**Arginine--tRNA ligase, cytoplasmic (RARS1) in Gallus gallus [Q5ZM11]**

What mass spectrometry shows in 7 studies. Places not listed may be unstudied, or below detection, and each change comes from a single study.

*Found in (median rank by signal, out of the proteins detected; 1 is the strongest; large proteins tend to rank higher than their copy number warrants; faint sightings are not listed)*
- DF-1 cells — #240 of 2800 (1 study)
- DF-1 cells (Gallus gallus with Infectious bursal disease virus) — #260 of 2900 (1 study)
- midbrain — #590 of 5800 (1 study)
- bursa of Fabricius (Gallus gallus with Reticuloendotheliosis virus) — #710 of 5600 (1 study)
- DT40 cells — #810 of 5100 (2 studies, 260 to 1400)
- egg tooth — #450 of 1400 (1 study)
- upper beak epithelium — #590 of 1500 (1 study)
- liver — #820 of 1200 (1 study)